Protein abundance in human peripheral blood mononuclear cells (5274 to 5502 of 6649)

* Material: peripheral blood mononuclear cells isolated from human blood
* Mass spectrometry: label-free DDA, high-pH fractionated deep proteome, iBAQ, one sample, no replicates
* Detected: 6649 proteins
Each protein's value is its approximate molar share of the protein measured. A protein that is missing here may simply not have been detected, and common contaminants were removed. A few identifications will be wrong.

5274. ARID2 (AT-rich interactive domain-containing protein 2) [Q68CP9] [2.2 ppm]
5275. ANAPC1 (Anaphase-promoting complex subunit 1) [Q9H1A4] [2.2 ppm]
5276. CSNK1G1 (Casein kinase I isoform gamma-1) [Q9HCP0] [2.2 ppm]
5277. TRIM5 (Tripartite motif-containing protein 5) [Q9C035] [2.2 ppm]
5278. BIRC6 (Dual E2 ubiquitin-conjugating enzyme/E3 ubiquitin-protein ligase BIRC6) [Q9NR09] [2.2 ppm]
5279. FLCN (Folliculin) [Q8NFG4] [2.2 ppm]
5280. SUPT7L (STAGA complex 65 subunit gamma) [O94864] [2.2 ppm]
5281. ZNF652 (Zinc finger protein 652) [Q9Y2D9] [2.2 ppm]
5282. DHX8 (ATP-dependent RNA helicase DHX8) [Q14562] [2.2 ppm]
5283. C5orf22 (UPF0489 protein C5orf22) [Q49AR2] [2.2 ppm]
5284. DIPK2A (Divergent protein kinase domain 2A) [Q8NDZ4] [2.2 ppm]
5285. DGCR8 (Microprocessor complex subunit DGCR8) [Q8WYQ5] [2.2 ppm]
5286. SLC7A5 (Large neutral amino acids transporter small subunit 1) [Q01650] [2.2 ppm]
5287. METTL13 (eEF1A lysine and N-terminal methyltransferase) [Q8N6R0] [2.2 ppm]
5288. DDX55 (ATP-dependent RNA helicase DDX55) [Q8NHQ9] [2.2 ppm]
5289. BTAF1 (TATA-binding protein-associated factor 172) [O14981] [2.1 ppm]
5290. TBCK (TBC domain-containing protein kinase-like protein) [Q8TEA7] [2.1 ppm]
5291. CWC22 (Pre-mRNA-splicing factor CWC22 homolog) [Q9HCG8] [2.1 ppm]
5292. DDX49 (Probable ATP-dependent RNA helicase DDX49) [Q9Y6V7] [2.1 ppm]
5293. IPO13 (Importin-13) [O94829] [2.1 ppm]
5294. CRTC3 (CREB-regulated transcription coactivator 3) [Q6UUV7] [2.1 ppm]
5295. FASTKD5 (FAST kinase domain-containing protein 5, mitochondrial) [Q7L8L6] [2.1 ppm]
5296. PHC2 (Polyhomeotic-like protein 2) [Q8IXK0] [2.1 ppm]
5297. ESS2 (Splicing factor ESS-2 homolog) [Q96DF8] [2.1 ppm]
5298. TRIP13 (Pachytene checkpoint protein 2 homolog) [Q15645] [2.1 ppm]
5299. DPH5 (Diphthine methyl ester synthase) [Q9H2P9] [2.1 ppm]
5300. NOP53 (Ribosome biogenesis protein NOP53) [Q9NZM5] [2.1 ppm]
5301. CYP51A1 (Lanosterol 14-alpha demethylase) [Q16850] [2.1 ppm]
5302. SNX11 (Sorting nexin-11) [Q9Y5W9] [2.1 ppm]
5303. IKZF2 (Zinc finger protein Helios) [Q9UKS7] [2.1 ppm]
5304. RRP8 (Ribosomal RNA-processing protein 8) [O43159] [2.1 ppm]
5305. RBL2 (Retinoblastoma-like protein 2) [Q08999] [2.1 ppm]
5306. CDK19 (Cyclin-dependent kinase 19) [Q9BWU1] [2.1 ppm]
5307. DNAJC16 (DnaJ homolog subfamily C member 16) [Q9Y2G8] [2.1 ppm]
5308. GIGYF1 (GRB10-interacting GYF protein 1) [O75420] [2.1 ppm]
5309. RAB28 (Ras-related protein Rab-28) [P51157] [2.1 ppm]
5310. AVL9 (Late secretory pathway protein AVL9 homolog) [Q8NBF6] [2.1 ppm]
5311. PEX16 (Peroxisomal membrane protein PEX16) [Q9Y5Y5] [2.1 ppm]
5312. ADAM9 (Disintegrin and metalloproteinase domain-containing protein 9) [Q13443] [2.1 ppm]
5313. MTHFD1L (Monofunctional C1-tetrahydrofolate synthase, mitochondrial) [Q6UB35] [2.1 ppm]
5314. POLR3D (DNA-directed RNA polymerase III subunit RPC4) [P05423] [2.1 ppm]
5315. PCGF5 (Polycomb group RING finger protein 5) [Q86SE9] [2.1 ppm]
5316. TXLNG (Gamma-taxilin) [Q9NUQ3] [2.1 ppm]
5317. RBP4 (Retinol-binding protein 4) [P02753] [2.1 ppm]
5318. EHMT1 (Histone-lysine N-methyltransferase EHMT1) [Q9H9B1] [2.1 ppm]
5319. ERCC1 (DNA excision repair protein ERCC-1) [P07992] [2.1 ppm]
5320. STK25 (Serine/threonine-protein kinase 25) [O00506] [2.1 ppm]
5321. NCAPG (Condensin complex subunit 3) [Q9BPX3] [2.1 ppm]
5322. ACBD5 (Acyl-CoA-binding domain-containing protein 5) [Q5T8D3] [2.1 ppm]
5323. CPB2 (Carboxypeptidase B2) [Q96IY4] [2.1 ppm]
5324. NLE1 (Notchless protein homolog 1) [Q9NVX2] [2.1 ppm]
5325. P2RX7 (P2X purinoceptor 7) [Q99572] [2.1 ppm]
5326. CDYL (Chromodomain Y-like protein) [Q9Y232] [2.1 ppm]
5327. C6orf136 (Uncharacterized protein C6orf136) [Q5SQH8] [2 ppm]
5328. MINPP1 (Multiple inositol polyphosphate phosphatase 1) [Q9UNW1] [2 ppm]
5329. ATP11A (Phospholipid-transporting ATPase IH) [P98196] [2 ppm]
5330. PNPLA8 (Calcium-independent phospholipase A2-gamma) [Q9NP80] [2 ppm]
5331. GDPD1 (Lysophospholipase D GDPD1) [Q8N9F7] [2 ppm]
5332. GNL3L (Guanine nucleotide-binding protein-like 3-like protein) [Q9NVN8] [2 ppm]
5333. MCUB (Calcium uniporter regulatory subunit MCUb, mitochondrial) [Q9NWR8] [2 ppm]
5334. ITFG1 (T-cell immunomodulatory protein) [Q8TB96] [2 ppm]
5335. DDX3Y (ATP-dependent RNA helicase DDX3Y) [O15523] [2 ppm]
5336. PIGN (GPI ethanolamine phosphate transferase 1) [O95427] [2 ppm]
5337. GTF2E1 (General transcription factor IIE subunit 1) [P29083] [2 ppm]
5338. STARD10 (START domain-containing protein 10) [Q9Y365] [2 ppm]
5339. NAA35 (N-alpha-acetyltransferase 35, NatC auxiliary subunit) [Q5VZE5] [2 ppm]
5340. BMP2K (BMP-2-inducible protein kinase) [Q9NSY1] [2 ppm]
5341. FOCAD (Focadhesin) [Q5VW36] [2 ppm]
5342. ETV6 (Transcription factor ETV6) [P41212] [2 ppm]
5343. UBN1 (Ubinuclein-1) [Q9NPG3] [2 ppm]
5344. ANTXR2 (Anthrax toxin receptor 2) [P58335] [2 ppm]
5345. FOXP1 (Forkhead box protein P1) [Q9H334] [2 ppm]
5346. CD22 (B-cell receptor CD22) [P20273] [2 ppm]
5347. GTPBP6 (Putative GTP-binding protein 6) [O43824] [2 ppm]
5348. ERCC3 (General transcription and DNA repair factor IIH helicase/translocase subunit XPB) [P19447] [2 ppm]
5349. FRA10AC1 (Protein FRA10AC1) [Q70Z53] [2 ppm]
5350. CIZ1 (Cip1-interacting zinc finger protein) [Q9ULV3] [2 ppm]
5351. RXRB (Retinoic acid receptor RXR-beta) [P28702] [2 ppm]
5352. MITD1 (MIT domain-containing protein 1) [Q8WV92] [2 ppm]
5353. FOSL2 (Fos-related antigen 2) [P15408] [2 ppm]
5354. PRKCI (Protein kinase C iota type) [P41743] [2 ppm]
5355. MED23 (Mediator of RNA polymerase II transcription subunit 23) [Q9ULK4] [2 ppm]
5356. ANKRD49 (Ankyrin repeat domain-containing protein 49) [Q8WVL7] [2 ppm]
5357. ZNF384 (Zinc finger protein 384) [Q8TF68] [2 ppm]
5358. GRAMD4 (GRAM domain-containing protein 4) [Q6IC98] [2 ppm]
5359. ATAD2B (ATPase family AAA domain-containing protein 2B) [Q9ULI0] [2 ppm]
5360. AFG2A (ATPase family gene 2 protein homolog A) [Q8NB90] [2 ppm]
5361. RETSAT (All-trans-retinol 13,14-reductase) [Q6NUM9] [2 ppm]
5362. LRRC20 (Leucine-rich repeat-containing protein 20) [Q8TCA0] [2 ppm]
5363. SRBD1 (S1 RNA-binding domain-containing protein 1) [Q8N5C6] [2 ppm]
5364. MNT (Max-binding protein MNT) [Q99583] [2 ppm]
5365. BBX (HMG box transcription factor BBX) [Q8WY36] [2 ppm]
5366. PHRF1 (PHD and RING finger domain-containing protein 1) [Q9P1Y6] [2 ppm]
5367. ZNF148 (Zinc finger protein 148) [Q9UQR1] [2 ppm]
5368. BUD13 (BUD13 homolog) [Q9BRD0] [2 ppm]
5369. FAM20B (Glycosaminoglycan xylosylkinase) [O75063] [2 ppm]
5370. ZNF362 (Zinc finger protein 362) [Q5T0B9] [2 ppm]
5371. WDR24 (GATOR2 complex protein WDR24) [Q96S15] [2 ppm]
5372. FASTKD2 (FAST kinase domain-containing protein 2, mitochondrial) [Q9NYY8] [2 ppm]
5373. VARS2 (Valine--tRNA ligase, mitochondrial) [Q5ST30] [2 ppm]
5374. MSH3 (DNA mismatch repair protein Msh3) [P20585] [2 ppm]
5375. PGS1 (CDP-diacylglycerol--glycerol-3-phosphate 3-phosphatidyltransferase, mitochondrial) [Q32NB8] [2 ppm]
5376. TRRAP (Transformation/transcription domain-associated protein) [Q9Y4A5] [2 ppm]
5377. ARHGAP12 (Rho GTPase-activating protein 12) [Q8IWW6] [2 ppm]
5378. RHBDD1 (Rhomboid-related protein 4) [Q8TEB9] [1.9 ppm]
5379. VSTM1 (V-set and transmembrane domain-containing protein 1) [Q6UX27] [1.9 ppm]
5380. KIF1B (Kinesin-like protein KIF1B) [O60333] [1.9 ppm]
5381. ACACA (Acetyl-CoA carboxylase 1) [Q13085] [1.9 ppm]
5382. TPPP3 (Tubulin polymerization-promoting protein family member 3) [Q9BW30] [1.9 ppm]
5383. TARBP2 (RISC-loading complex subunit TARBP2) [Q15633] [1.9 ppm]
5384. CEMIP2 (Cell surface hyaluronidase CEMIP2) [Q9UHN6] [1.9 ppm]
5385. PBX2 (Pre-B-cell leukemia transcription factor 2) [P40425] [1.9 ppm]
5386. GORASP1 (Golgi reassembly-stacking protein 1) [Q9BQQ3] [1.9 ppm]
5387. TNFRSF8 (Tumor necrosis factor receptor superfamily member 8) [P28908] [1.9 ppm]
5388. LENG8 (Leukocyte receptor cluster member 8) [Q96PV6] [1.9 ppm]
5389. HMCES (Abasic site processing protein HMCES) [Q96FZ2] [1.9 ppm]
5390. DDX50 (ATP-dependent RNA helicase DDX50) [Q9BQ39] [1.9 ppm]
5391. CCNT1 (Cyclin-T1) [O60563] [1.9 ppm]
5392. NHLRC3 (NHL repeat-containing protein 3) [Q5JS37] [1.9 ppm]
5393. BCAS3 (BCAS3 microtubule associated cell migration factor) [Q9H6U6] [1.9 ppm]
5394. MED10 (Mediator of RNA polymerase II transcription subunit 10) [Q9BTT4] [1.9 ppm]
5395. FERMT1 (Fermitin family homolog 1) [Q9BQL6] [1.9 ppm]
5396. RIT1 (GTP-binding protein Rit1) [Q92963] [1.9 ppm]
5397. KCTD18 (BTB/POZ domain-containing protein KCTD18) [Q6PI47] [1.9 ppm]
5398. IGFLR1 (IGF-like family receptor 1) [Q9H665] [1.9 ppm]
5399. NCOA2 (Nuclear receptor coactivator 2) [Q15596] [1.9 ppm]
5400. ZNF524 (Zinc finger protein 524) [Q96C55] [1.9 ppm]
5401. CAVIN1 (Caveolae-associated protein 1) [Q6NZI2] [1.9 ppm]
5402. PKP2 (Plakophilin-2) [Q99959] [1.9 ppm]
5403. ABHD6 (Monoacylglycerol lipase ABHD6) [Q9BV23] [1.9 ppm]
5404. C1orf122 (Uncharacterized protein C1orf122) [Q6ZSJ8] [1.9 ppm]
5405. ZNF276 (Zinc finger protein 276) [Q8N554] [1.9 ppm]
5406. HOMER3 (Homer protein homolog 3) [Q9NSC5] [1.9 ppm]
5407. KHNYN (Protein KHNYN) [O15037] [1.9 ppm]
5408. RFT1 (Man(5)GlcNAc(2)-PP-dolichol translocation protein RFT1) [Q96AA3] [1.9 ppm]
5409. UTP25 (U3 small nucleolar RNA-associated protein 25 homolog) [Q68CQ4] [1.9 ppm]
5410. KCTD10 (BTB/POZ domain-containing adapter for CUL3-mediated RhoA degradation protein 3) [Q9H3F6] [1.9 ppm]
5411. QTRT2 (Queuine tRNA-ribosyltransferase accessory subunit 2) [Q9H974] [1.9 ppm]
5412. CD200R1 (Cell surface glycoprotein CD200 receptor 1) [Q8TD46] [1.9 ppm]
5413. STX2 (Syntaxin-2) [P32856] [1.9 ppm]
5414. RUNX2 (Runt-related transcription factor 2) [Q13950] [1.9 ppm]
5415. TLR1 (Toll-like receptor 1) [Q15399] [1.9 ppm]
5416. PHF2 (Lysine-specific demethylase PHF2) [O75151] [1.9 ppm]
5417. PRXL2A (Peroxiredoxin-like 2A) [Q9BRX8] [1.9 ppm]
5418. GFER (FAD-linked sulfhydryl oxidase ALR) [P55789] [1.9 ppm]
5419. UTP6 (U3 small nucleolar RNA-associated protein 6 homolog) [Q9NYH9] [1.9 ppm]
5420. NPC1 (NPC intracellular cholesterol transporter 1) [O15118] [1.9 ppm]
5421. MGAT4B (Alpha-1,3-mannosyl-glycoprotein 4-beta-N-acetylglucosaminyltransferase B) [Q9UQ53] [1.9 ppm]
5422. PABIR1 (PPP2R1A-PPP2R2A-interacting phosphatase regulator 1) [Q96E09] [1.9 ppm]
5423. PDK2 ([Pyruvate dehydrogenase (acetyl-transferring)] kinase isozyme 2, mitochondrial) [Q15119] [1.9 ppm]
5424. MAEA (E3 ubiquitin-protein transferase MAEA) [Q7L5Y9] [1.9 ppm]
5425. MLXIP (MLX-interacting protein) [Q9HAP2] [1.9 ppm]
5426. MAPDA (N6-Methyl-AMP deaminase) [Q6DHV7] [1.9 ppm]
5427. ZHX2 (Zinc fingers and homeoboxes protein 2) [Q9Y6X8] [1.8 ppm]
5428. PSMG2 (Proteasome assembly chaperone 2) [Q969U7] [1.8 ppm]
5429. MUL1 (Mitochondrial ubiquitin ligase activator of NFKB 1) [Q969V5] [1.8 ppm]
5430. RB1 (Retinoblastoma-associated protein) [P06400] [1.8 ppm]
5431. TSEN34 (tRNA-splicing endonuclease subunit Sen34) [Q9BSV6] [1.8 ppm]
5432. EXOC6B (Exocyst complex component 6B) [Q9Y2D4] [1.8 ppm]
5433. PBLD (Phenazine biosynthesis-like domain-containing protein) [P30039] [1.8 ppm]
5434. DDX20 (Probable ATP-dependent RNA helicase DDX20) [Q9UHI6] [1.8 ppm]
5435. ANAPC2 (Anaphase-promoting complex subunit 2) [Q9UJX6] [1.8 ppm]
5436. PIGU (GPI-anchor transamidase component PIGU) [Q9H490] [1.8 ppm]
5437. AGPAT5 (1-acyl-sn-glycerol-3-phosphate acyltransferase epsilon) [Q9NUQ2] [1.8 ppm]
5438. ERGIC3 (Endoplasmic reticulum-Golgi intermediate compartment protein 3) [Q9Y282] [1.8 ppm]
5439. LUM (Lumican) [P51884] [1.8 ppm]
5440. GTF2H2C/GTF2H2 (General transcription factor IIH subunit 2-like protein) [Q6P1K8] [1.8 ppm]
5441. KATNAL1 (Katanin p60 ATPase-containing subunit A-like 1) [Q9BW62] [1.8 ppm]
5442. BRAF (Serine/threonine-protein kinase B-raf) [P15056] [1.8 ppm]
5443. PIAS1 (E3 SUMO-protein ligase PIAS1) [O75925] [1.8 ppm]
5444. TERF1 (Telomeric repeat-binding factor 1) [P54274] [1.8 ppm]
5445. MBD4 (Methyl-CpG-binding domain protein 4) [O95243] [1.8 ppm]
5446. GTF3A (Transcription factor IIIA) [Q92664] [1.8 ppm]
5447. TSC2 (Tuberin) [P49815] [1.8 ppm]
5448. NAA30 (N-alpha-acetyltransferase 30) [Q147X3] [1.8 ppm]
5449. ZNF131 (Zinc finger protein 131) [P52739] [1.8 ppm]
5450. RECK (Reversion-inducing cysteine-rich protein with Kazal motifs) [O95980] [1.8 ppm]
5451. TRAPPC2L (Trafficking protein particle complex subunit 2-like protein) [Q9UL33] [1.8 ppm]
5452. STARD3 (StAR-related lipid transfer protein 3) [Q14849] [1.8 ppm]
5453. LIG1 (DNA ligase 1) [P18858] [1.8 ppm]
5454. ZNF512B (Zinc finger protein 512B) [Q96KM6] [1.8 ppm]
5455. TRIP6 (Thyroid receptor-interacting protein 6) [Q15654] [1.8 ppm]
5456. CMTR1 (Cap-specific mRNA (nucleoside-2'-O-)-methyltransferase 1) [Q8N1G2] [1.8 ppm]
5457. NEDD1 (Protein NEDD1) [Q8NHV4] [1.8 ppm]
5458. SYNJ1 (Synaptojanin-1) [O43426] [1.8 ppm]
5459. MAN2B2 (Epididymis-specific alpha-mannosidase) [Q9Y2E5] [1.8 ppm]
5460. INTS2 (Integrator complex subunit 2) [Q9H0H0] [1.8 ppm]
5461. PEX5 (Peroxisomal targeting signal 1 receptor) [P50542] [1.8 ppm]
5462. KIF3A (Kinesin-like protein KIF3A) [Q9Y496] [1.8 ppm]
5463. JUNB (Transcription factor JunB) [P17275] [1.8 ppm]
5464. TDRD7 (Tudor domain-containing protein 7) [Q8NHU6] [1.8 ppm]
5465. NKAPD1 (Uncharacterized protein NKAPD1) [Q6ZUT1] [1.8 ppm]
5466. DERPC (Decreased expression in renal and prostate cancer protein) [P0CG12] [1.8 ppm]
5467. TRAF5 (TNF receptor-associated factor 5) [O00463] [1.8 ppm]
5468. MED27 (Mediator of RNA polymerase II transcription subunit 27) [Q6P2C8] [1.8 ppm]
5469. POLD1 (DNA polymerase delta catalytic subunit) [P28340] [1.8 ppm]
5470. STK11IP (Serine/threonine-protein kinase 11-interacting protein) [Q8N1F8] [1.8 ppm]
5471. VPS8 (Vacuolar protein sorting-associated protein 8 homolog) [Q8N3P4] [1.8 ppm]
5472. PPM1K (Protein phosphatase Mn(2+)-dependent 1K) [Q8N3J5] [1.8 ppm]
5473. YTHDC2 (3'-5' RNA helicase YTHDC2) [Q9H6S0] [1.7 ppm]
5474. PMF1 (Polyamine-modulated factor 1) [Q6P1K2] [1.7 ppm]
5475. CFI (Complement factor I) [P05156] [1.7 ppm]
5476. RMND1 (Required for meiotic nuclear division protein 1 homolog) [Q9NWS8] [1.7 ppm]
5477. FBXO45 (F-box/SPRY domain-containing protein 1) [P0C2W1] [1.7 ppm]
5478. MFAP3 (Microfibril-associated glycoprotein 3) [P55082] [1.7 ppm]
5479. GNA15 (Guanine nucleotide-binding protein subunit alpha-15) [P30679] [1.7 ppm]
5480. SNTB2 (Beta-2-syntrophin) [Q13425] [1.7 ppm]
5481. GTF3C1 (General transcription factor 3C polypeptide 1) [Q12789] [1.7 ppm]
5482. BRPF1 (Peregrin) [P55201] [1.7 ppm]
5483. TTPAL (Alpha-tocopherol transfer protein-like) [Q9BTX7] [1.7 ppm]
5484. MCRS1 (Microspherule protein 1) [Q96EZ8] [1.7 ppm]
5485. SLC25A52 (Mitochondrial nicotinamide adenine dinucleotide transporter SLC25A52) [Q3SY17] [1.7 ppm]
5486. ITSN1 (Intersectin-1) [Q15811] [1.7 ppm]
5487. PCNT (Pericentrin) [O95613] [1.7 ppm]
5488. RNF146 (E3 ubiquitin-protein ligase RNF146) [Q9NTX7] [1.7 ppm]
5489. CHD2 (Chromodomain-helicase-DNA-binding protein 2) [O14647] [1.7 ppm]
5490. MLH1 (DNA mismatch repair protein Mlh1) [P40692] [1.7 ppm]
5491. RNGTT (mRNA-capping enzyme) [O60942] [1.7 ppm]
5492. SNUPN (Snurportin-1) [O95149] [1.7 ppm]
5493. ARHGAP5 (Rho GTPase-activating protein 5) [Q13017] [1.7 ppm]
5494. MED20 (Mediator of RNA polymerase II transcription subunit 20) [Q9H944] [1.7 ppm]
5495. PECR (Peroxisomal trans-2-enoyl-CoA reductase) [Q9BY49] [1.7 ppm]
5496. HPS5 (BLOC-2 complex member HPS5) [Q9UPZ3] [1.7 ppm]
5497. RASGRP4 (RAS guanyl-releasing protein 4) [Q8TDF6] [1.7 ppm]
5498. EMC4 (ER membrane protein complex subunit 4) [Q5J8M3] [1.7 ppm]
5499. MRTFA (Myocardin-related transcription factor A) [Q969V6] [1.7 ppm]
5500. UTP20 (Small subunit processome component 20 homolog) [O75691] [1.7 ppm]
5501. OMA1 (Metalloendopeptidase OMA1, mitochondrial) [Q96E52] [1.7 ppm]
5502. VRK2 (Serine/threonine-protein kinase VRK2) [Q86Y07] [1.7 ppm]